## Asnsd1 – Asparagine synthetase domain-containing protein 1, Mus musculus [Q8BFS9]

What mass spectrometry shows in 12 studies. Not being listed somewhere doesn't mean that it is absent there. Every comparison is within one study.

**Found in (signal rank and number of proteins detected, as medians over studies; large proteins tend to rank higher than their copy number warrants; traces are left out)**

activated CD4+ T cells [no. 3100 of 4800 (1 study)]
spermatogonia [no. 3100 of 4600 (1 study)]
B16-F10 cells [no. 4200 of 7400 (1 study)]
B cells [no. 4300 of 7500 (1 study)]
C2C12 cells [no. 4800 of 7200 (1 study)]
activated B cells [no. 5200 of 7800 (2 studies, 4500 to 5900)]

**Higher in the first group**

anti-CD40 + IL-4 (40 h) vs naive — B cells purified from lymph nodes of adult C57BL/6 mice — 3.8x (n=3)
anti-IgM + anti-CD40 (40 h) vs naive — B cells purified from lymph nodes of adult C57BL/6 mice — 2.6x (n=3)
anti-IgM + anti-CD40 + IL-4 (40 h) vs naive — B cells purified from lymph nodes of adult C57BL/6 mice — 3.4x (n=3)
anti-IgM + IL-4 (40 h) vs naive — B cells purified from lymph nodes of adult C57BL/6 mice — 3.7x (n=3)
48 h of epiblast-like cell induction vs untreated — mouse embryonic stem cells (E14TG2a) differentiated towards epiblast-like cells — quantified only in 48 h (n=4)
HCC recurrence vs no recurrence — distant normal liver tissue of mice with hepatocellular carcinoma — 2.6x (n=7)

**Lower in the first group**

TLR9 ligand added vs none, in Rock1 knockout B cells stimulated with anti-IgM and anti-CD40 — splenic CD23+ B cells from mice, purified and stimulated in vitro — 1.3x (n=4)
6-AN/Cys@ZIF-8 (24 h) vs untreated — mouse Hepa1-6 hepatoma cells — quantified only in control (n=4)
hepatocyte Tsc1 knockout with RagA GTP vs wild type — livers of adult female mice after 24 h fasting — 1.4x (n=4)
early pachytene vs zygotene spermatocytes — sorted male germ cells from mouse testis — 1.8x (n=3)